**Protein N-terminal glutamine amidohydrolase (NTAQ1) in Bos taurus**

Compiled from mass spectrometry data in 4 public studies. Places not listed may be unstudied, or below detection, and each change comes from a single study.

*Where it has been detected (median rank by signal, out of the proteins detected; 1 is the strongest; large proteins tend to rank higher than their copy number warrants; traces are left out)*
- granulosa cells: #860 of 4100 (1 study)
- testis: #1800 of 4400 (1 study)
- submandibular gland: #1800 of 3100 (1 study)
- kidney: #3000 of 5200 (1 study)